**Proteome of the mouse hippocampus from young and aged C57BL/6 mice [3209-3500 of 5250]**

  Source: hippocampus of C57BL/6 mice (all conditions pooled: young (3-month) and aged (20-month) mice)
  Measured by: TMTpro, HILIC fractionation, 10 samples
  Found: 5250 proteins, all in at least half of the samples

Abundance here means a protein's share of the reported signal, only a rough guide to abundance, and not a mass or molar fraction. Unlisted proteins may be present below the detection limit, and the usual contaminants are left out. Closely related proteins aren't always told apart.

Rank	Gene	Protein	Amount (ppm)
3209	Rac1	Ras-related C3 botulinum toxin substrate 1	55
3210	Pip5k1a	Phosphatidylinositol 4-phosphate 5-kinase type-1 alpha	55
3211	Elavl2	ELAV-like protein 2	55
3212	Smarcb1	SWI/SNF-related matrix-associated actin-dependent regulator of chromatin subfamily B member 1	55
3213	Hsd17b11	Estradiol 17-beta-dehydrogenase 11	55
3214	Epb41	Protein 4.1	55
3215	Rfk	Riboflavin kinase	55
3216	Sh2b1	SH2B adapter protein 1	55
3217	Pick1	Galectin	55
3218	Rsl1d1	Ribosomal L1 domain-containing protein 1	55
3219	Kcnj6	G protein-activated inward rectifier potassium channel 2	55
3220	Arf5	ADP-ribosylation factor 5	55
3221	Ubxn4	UBX domain-containing protein 4	55
3222	Mbd3	Methyl-CpG-binding domain protein 3	55
3223	Exoc6	Exocyst complex component 6	55
3224	Dusp15	Dual specificity protein phosphatase 15	55
3225	Ube2h	Ubiquitin-conjugating enzyme E2 H	55
3226	Abhd12	Lysophosphatidylserine lipase ABHD12	54
3227	Chp1	Calcineurin B homologous protein 1	54
3228	Igbp1	Immunoglobulin-binding protein 1	54
3229	Sar1b	Small COPII coat GTPase SAR1B	54
3230	Abhd10	Palmitoyl-protein thioesterase ABHD10, mitochondrial	54
3231	Zc3h4	Zinc finger CCCH domain-containing protein 4	54
3232	Mrpl30	Large ribosomal subunit protein uL30m	54
3233	Ssr3	Translocon-associated protein subunit gamma	54
3234	Fam151b	Protein FAM151B	54
3235	Nyap1	Neuronal tyrosine-phosphorylated phosphoinositide-3-kinase adapter 1	54
3236	Garem1	GRB2-associated and regulator of MAPK protein	54
3237	Upf3b	UPF3 regulator of nonsense transcripts homolog B (yeast)	54
3238	Chmp7	Charged multivesicular body protein 7	54
3239	Ndufb3	NADH dehydrogenase [ubiquinone] 1 beta subcomplex subunit 3	54
3240	Itga6	Integrin alpha-6	54
3241	Elp4	Elongator complex protein 4	54
3242	Numb	Protein numb homolog	54
3243	Pdcd10	Programmed cell death protein 10	54
3244	Snx18	Sorting nexin-18	54
3245	Tmcc1	Transmembrane and coiled-coil domains protein 1	54
3246	Ppp2r2c	Serine/threonine-protein phosphatase 2A 55 kDa regulatory subunit B gamma isoform	54
3247	Sart1	U4/U6.U5 tri-snRNP-associated protein 1	54
3248	Plcb3	1-phosphatidylinositol 4,5-bisphosphate phosphodiesterase beta-3	54
3249	Pnpo	Pyridoxine-5'-phosphate oxidase	54
3250	Ubr2	E3 ubiquitin-protein ligase UBR2	54
3251	Rps24	Small ribosomal subunit protein eS24	54
3252	Ptpn5	Tyrosine-protein phosphatase non-receptor type 5	54
3253	Mapk9	Mitogen-activated protein kinase 9	54
3254	Kndc1	Kinase non-catalytic C-lobe domain-containing protein 1	54
3255	G3bp1	Ras GTPase-activating protein-binding protein 1	54
3256	Poglut1	Protein O-glucosyltransferase 1	54
3257	Ubp1	Upstream-binding protein 1	54
3258	Smu1	WD40 repeat-containing protein SMU1	54
3259	Chmp1b1/Chmp1b2	Charged multivesicular body protein 1B1	53
3260	Itgb5	Integrin beta-5	53
3261	Elmo1	Engulfment and cell motility protein 1	53
3262	Mcam	Cell surface glycoprotein MUC18	53
3263	Erlin1	Erlin-1	53
3264	Adcyap1r1	Pituitary adenylate cyclase-activating polypeptide type I receptor	53
3265	Mrpl27	Large ribosomal subunit protein bL27m	53
3266	Hccs	Holocytochrome c-type synthase	53
3267	Arpin	Arpin	53
3268	Ubr1	E3 ubiquitin-protein ligase UBR1	53
3269	Spast	Spastin	53
3270	Nfu1	NFU1 iron-sulfur cluster scaffold homolog, mitochondrial	53
3271	Nudt3	Diphosphoinositol polyphosphate phosphohydrolase 1	53
3272	Uckl1	Uridine-cytidine kinase-like 1	53
3273	Fbxo7	F-box only protein 7	53
3274	Mtss2	Protein MTSS 2	53
3275	Prpf3	U4/U6 small nuclear ribonucleoprotein Prp3	53
3276	Tiam1	Rho guanine nucleotide exchange factor TIAM1	53
3277	Nufip2	FMR1-interacting protein NUFIP2	53
3278	Csnk2a2	Casein kinase II subunit alpha'	53
3279	Erlec1	Endoplasmic reticulum lectin 1	53
3280	Sf3b4	Splicing factor 3B subunit 4	53
3281	Gabra3	Gamma-aminobutyric acid receptor subunit alpha-3	53
3282	Tbck	TBC domain-containing protein kinase-like protein	52
3283	Stx16	Syntaxin-16	52
3284	Kcmf1	E3 ubiquitin-protein ligase KCMF1	52
3285	Frrs1l	DOMON domain-containing protein FRRS1L	52
3286	Podxl	Podocalyxin	52
3287	Chmp5	Charged multivesicular body protein 5	52
3288	Dap3	Small ribosomal subunit protein mS29	52
3289	Tmem63b	Mechanosensitive cation channel TMEM63B	52
3290	Mtmr6	Phosphatidylinositol-3,5-bisphosphate 3-phosphatase MTMR6	52
3291	Nrbp2	Nuclear receptor-binding protein 2	52
3292	Cfh	Complement factor H	52
3293	Ecsit	Evolutionarily conserved signaling intermediate in Toll pathway, mitochondrial	52
3294	Csk	Tyrosine-protein kinase CSK	52
3295	Ksr2	Kinase suppressor of Ras 2	52
3296	Fubp3	Far upstream element (FUSE) binding protein 3	52
3297	Wdr81	WD repeat-containing protein 81	52
3298	Gtf2f2	General transcription factor IIF subunit 2	52
3299	Kif13b	Kinesin-like protein	52
3300	Tmcc3	Transmembrane and coiled-coil domain protein 3	52
3301	Micall1	MICAL-like protein 1	52
3302	Fam210a	Protein FAM210A	52
3303	Chrm4	Muscarinic acetylcholine receptor M4	52
3304	Osbpl2	Oxysterol-binding protein-related protein 2	52
3305	Hagh	Hydroxyacylglutathione hydrolase, mitochondrial	52
3306	Isca1	Iron-sulfur cluster assembly 1 homolog, mitochondrial	52
3307	Gpt2	Alanine aminotransferase 2	51
3308	Tmem263	Transmembrane protein 263	51
3309	Mrps23	Small ribosomal subunit protein mS23	51
3310	Scn1a	Sodium channel protein type 1 subunit alpha	51
3311	Pals1	Protein PALS1	51
3312	Kcnq3	Potassium voltage-gated channel subfamily KQT member 3	51
3313	Hpcal1	Hippocalcin-like protein 1	51
3314	Slc7a5	Large neutral amino acids transporter small subunit 1	51
3315	Scpep1	Retinoid-inducible serine carboxypeptidase	51
3316	Mavs	Mitochondrial antiviral-signaling protein	51
3317	Stambp	STAM-binding protein	51
3318	Eef1e1	Eukaryotic translation elongation factor 1 epsilon-1	51
3319	Tom1	Target of Myb1 membrane trafficking protein	51
3320	Cdc37l1	Hsp90 co-chaperone Cdc37-like 1	51
3321	Rab8b	Ras-related protein Rab-8B	51
3322	Lars2	Probable leucine--tRNA ligase, mitochondrial	51
3323	Chga	Chromogranin-A	51
3324	Smad4	Mothers against decapentaplegic homolog 4	51
3325	Camk2n1/Camk2n2	Calcium/calmodulin-dependent protein kinase II inhibitor 1	51
3326	Bag4	BAG family molecular chaperone regulator 4	51
3327	Rpl37a	Large ribosomal subunit protein eL43	51
3328	Arhgef10	Rho guanine nucleotide exchange factor 10	51
3329	Rcan1	Calcipressin-1	51
3330	Pak5	Serine/threonine-protein kinase PAK 5	51
3331	Trpv2	Transient receptor potential cation channel subfamily V member 2	51
3332	Ppfia1	Ppfia1 protein	51
3333	Coq7	NADPH-dependent 3-demethoxyubiquinone 3-hydroxylase, mitochondrial	50
3334	Pir	Pirin	50
3335	Gatd1	Glutamine amidotransferase-like class 1 domain-containing protein 1	50
3336	Angel2	Protein angel homolog 2	50
3337	Cdk16	Cyclin-dependent kinase 16	50
3338	Tmed7	Transmembrane emp24 domain-containing protein 7	50
3339	Ssr4	Translocon-associated protein subunit delta	50
3340	Dyrk1a/Dyrk1b	Dual specificity tyrosine-phosphorylation-regulated kinase 1A	50
3341	Drap1	Dr1-associated corepressor	50
3342	Tars2	Threonine--tRNA ligase, mitochondrial	50
3343	Morf4l1	Mortality factor 4-like protein 1	50
3344	Slc25a10	Mitochondrial dicarboxylate carrier	50
3345	Emc10	ER membrane protein complex subunit 10	50
3346	Ufc1	Ubiquitin-fold modifier-conjugating enzyme 1	50
3347	Slc23a2	Solute carrier family 23 member 2	50
3348	Golga5	Golgin subfamily A member 5	50
3349	Pacs2	Phosphofurin acidic cluster sorting protein 2	50
3350	Slc6a7	Sodium-dependent proline transporter	50
3351	Snx15	Sorting nexin-15	50
3352	Hacd2	Very-long-chain (3R)-3-hydroxyacyl-CoA dehydratase 2	50
3353	Plekhg5	Pleckstrin homology domain-containing family G member 5	50
3354	Nsun2	RNA cytosine C(5)-methyltransferase NSUN2	50
3355	Vps25	Vacuolar protein-sorting-associated protein 25	49
3356	Tmed10	Transmembrane emp24 domain-containing protein 10	49
3357	Kcna4	Potassium voltage-gated channel subfamily A member 4	49
3358	Timm23	Mitochondrial import inner membrane translocase subunit Tim23	49
3359	Gprasp1	G-protein coupled receptor-associated sorting protein 1	49
3360	Mtatp8	ATP synthase F(0) complex subunit 8	49
3361	Vac14	Protein VAC14 homolog	49
3362	Ptgr3	Prostaglandin reductase-3	49
3363	Gatm	Glycine amidinotransferase, mitochondrial	49
3364	Pank2/Pank1	Pantothenate kinase 2, mitochondrial	49
3365	Rbm22	Pre-mRNA-splicing factor RBM22	49
3366	Gfus	GDP-L-fucose synthase	49
3367	Rab2b	Ras-related protein Rab-2B	49
3368	Babam2	BRISC and BRCA1-A complex member 2	49
3369	Lgi3	Leucine-rich repeat LGI family member 3	49
3370	Ddhd1	Phospholipase DDHD1	49
3371	Chac2	Putative glutathione-specific gamma-glutamylcyclotransferase 2	49
3372	Gemin5	Gem-associated protein 5	49
3373	Nudt5	ADP-sugar pyrophosphatase	49
3374	Slc39a7	Zinc transporter SLC39A7	49
3375	Shoc2	Leucine-rich repeat protein SHOC-2	49
3376	Zranb2	Zinc finger Ran-binding domain-containing protein 2	49
3377	Zfyve19	Abscission/NoCut checkpoint regulator	49
3378	Skic8	Superkiller complex protein 8	49
3379	Sdk2	Protein sidekick-2	49
3380	Prpf38b	Pre-mRNA-splicing factor 38B	49
3381	Eefsec	Selenocysteine-specific elongation factor	48
3382	Mfge8	Lactadherin	48
3383	Mrps27	Small ribosomal subunit protein mS27	48
3384	Nubpl	Iron-sulfur cluster transfer protein NUBPL	48
3385	Mrps31	Small ribosomal subunit protein mS31	48
3386	Gns	N-acetylglucosamine-6-sulfatase	48
3387	Stam2	Signal transducing adapter molecule 2	48
3388	U2af1	Splicing factor U2AF 35 kDa subunit	48
3389	Pacsin3	Protein kinase C and casein kinase II substrate protein 3	48
3390	Efnb3	Ephrin-B3	48
3391	Jak1	Tyrosine-protein kinase JAK1	48
3392	Fam117b	Protein FAM117B	48
3393	Ddn	Dendrin	48
3394	Rexo2	Oligoribonuclease, mitochondrial	48
3395	Nt5e	5'-nucleotidase	48
3396	Mob1a/Mob1b	MOB kinase activator 1A	48
3397	Ankrd28	Serine/threonine-protein phosphatase 6 regulatory ankyrin repeat subunit A	48
3398	Paxbp1	PAX3- and PAX7-binding protein 1	48
3399	Fam162a	Protein FAM162A	48
3400	Snx16	Sorting nexin-16	48
3401	Prelp	Prolargin	48
3402	Cdkn1b	Cyclin-dependent kinase inhibitor 1B	48
3403	Nup50	Nuclear pore complex protein Nup50	48
3404	Sf3b5	Splicing factor 3B subunit 5	48
3405	Ralyl	RNA-binding Raly-like protein	47
3406	Gpr37l1	G-protein coupled receptor 37-like 1	47
3407	Plbd2	Putative phospholipase B-like 2	47
3408	Mtx3	Metaxin	47
3409	Chkb	Choline/ethanolamine kinase	47
3410	Nudt2	Bis(5'-nucleosyl)-tetraphosphatase [asymmetrical]	47
3411	Tprg1l	Tumor protein p63-regulated gene 1-like protein	47
3412	Kdm1a	Lysine-specific histone demethylase 1A	47
3413	Seh1l	Nucleoporin SEH1	47
3414	Fgfr3	Fibroblast growth factor receptor 3	47
3415	Stard10	START domain-containing protein 10	47
3416	Ssr1	Translocon-associated protein subunit alpha	47
3417	Ndufaf3	NADH dehydrogenase [ubiquinone] 1 alpha subcomplex assembly factor 3	47
3418	Samd14	Sterile alpha motif domain-containing protein 14	47
3419	Srp9	Signal recognition particle 9 kDa protein	47
3420	Fyttd1	UAP56-interacting factor	47
3421	Bcs1l	Mitochondrial chaperone BCS1	47
3422	Umps	Uridine 5'-monophosphate synthase	47
3423	Msi2	RNA-binding protein Musashi homolog 2	47
3424	Ddx21	Nucleolar RNA helicase 2	47
3425	Emc4	ER membrane protein complex subunit 4	47
3426	Cd34	Hematopoietic progenitor cell antigen CD34	47
3427	Nars2	Asparaginyl-tRNA synthetase	47
3428	Frmpd4	FERM and PDZ domain-containing protein 4	46
3429	Ppp1cb	Serine/threonine-protein phosphatase PP1-beta catalytic subunit	46
3430	Osbpl9	Oxysterol-binding protein-related protein 9	46
3431	Snx17	Sorting nexin-17	46
3432	Abraxas2	BRISC complex subunit Abraxas 2	46
3433	Gba2	Non-lysosomal glucosylceramidase	46
3434	Abcc8	ATP-binding cassette sub-family C member 8	46
3435	Emc2	ER membrane protein complex subunit 2	46
3436	Igkc	Immunoglobulin kappa constant	46
3437	Carhsp1	Calcium-regulated heat stable protein 1	46
3438	Wdr20	WD repeat-containing protein 20	46
3439	Rsrc2	Arginine/serine-rich coiled-coil protein 2	46
3440	Faim	Fas apoptotic inhibitory molecule 1	46
3441	Synj2bp	Synaptojanin-2-binding protein	46
3442	Hs1bp3	HCLS1-binding protein 3	46
3443	Txlna	Alpha-taxilin	46
3444	Pcsk2	Neuroendocrine convertase 2	46
3445	Dennd5b	DENN domain-containing protein 5B	46
3446	Pdk2	[Pyruvate dehydrogenase (acetyl-transferring)] kinase isozyme 2, mitochondrial	46
3447	Fez1	Fasciculation and elongation protein zeta-1	46
3448	Coq5	2-methoxy-6-polyprenyl-1,4-benzoquinol methylase, mitochondrial	46
3449	Tspyl4	Testis-specific Y-encoded-like protein 4	46
3450	Slc15a2	Solute carrier family 15 member 2	46
3451	Stmn3	Stathmin-3	46
3452	Ctsz	Cathepsin Z	46
3453	Mdga1	MAM domain-containing glycosylphosphatidylinositol anchor protein 1	46
3454	Plekha6	Pleckstrin homology domain-containing family A member 6	46
3455	Rab21	Ras-related protein Rab-21	46
3456	Gc	Vitamin D-binding protein	46
3457	Mrpl15	Large ribosomal subunit protein uL15m	46
3458	Islr2	Immunoglobulin superfamily containing leucine-rich repeat protein 2	46
3459	Washc1	WASH complex subunit 1	46
3460	Ccz1	Vacuolar fusion protein CCZ1 homolog	46
3461	Fbxo22	F-box only protein 22	46
3462	Ehd2	EH domain-containing protein 2	46
3463	Hexim1	Protein HEXIM1	46
3464	Aprt	Adenine phosphoribosyltransferase	46
3465	Agps	Alkyldihydroxyacetonephosphate synthase, peroxisomal	45
3466	Ngly1	Peptide-N(4)-(N-acetyl-beta-glucosaminyl)asparagine amidase	45
3467	Eif4ebp2	Eukaryotic translation initiation factor 4E-binding protein 2	45
3468	Ogfod1	Prolyl 3-hydroxylase OGFOD1	45
3469	Ufm1	Ubiquitin-fold modifier 1	45
3470	Nit1	Deaminated glutathione amidase	45
3471	Abcg2	Broad substrate specificity ATP-binding cassette transporter ABCG2	45
3472	Lman2l	VIP36-like protein	45
3473	Lamtor2	Ragulator complex protein LAMTOR2	45
3474	Pin4	Peptidyl-prolyl cis-trans isomerase NIMA-interacting 4	45
3475	Limd2	LIM domain-containing protein 2	45
3476	Tenm1	Teneurin-1	45
3477	Stk38l	Serine/threonine-protein kinase 38-like	45
3478	Prrt1	Proline-rich transmembrane protein 1	45
3479	Rhot2	Mitochondrial Rho GTPase 2	45
3480	Hapln4	Hyaluronan and proteoglycan link protein 4	45
3481	Cnpy3	Protein canopy homolog 3	45
3482	Zpr1	Zinc finger protein ZPR1	45
3483	Erbin	Erbin	45
3484	Adrm1	Proteasomal ubiquitin receptor ADRM1	45
3485	Mrps25	Small ribosomal subunit protein mS25	45
3486	Rab27b	Ras-related protein Rab-27B	45
3487	Sephs1	Selenide, water dikinase 1	45
3488	Gnb1	Guanine nucleotide-binding protein G(I)/G(S)/G(T) subunit beta-1	45
3489	Q91V76	Ester hydrolase C11orf54 homolog	45
3490	Kif1b	Kinesin-like protein KIF1B	45
3491	Snx9	Sorting nexin-9	45
3492	Fam13c	Protein FAM13C	45
3493	Vars2	Valine--tRNA ligase, mitochondrial	45
3494	Fntb	Protein farnesyltransferase subunit beta	45
3495	Anpep	Aminopeptidase N	45
3496	Mtrex	Exosome RNA helicase MTR4	44
3497	Fcsk	L-fucose kinase	44
3498	Slc44a1	Choline transporter-like protein 1	44
3499	Nr3c1	Glucocorticoid receptor	44
3500	Arhgef1	Rho guanine nucleotide exchange factor 1	44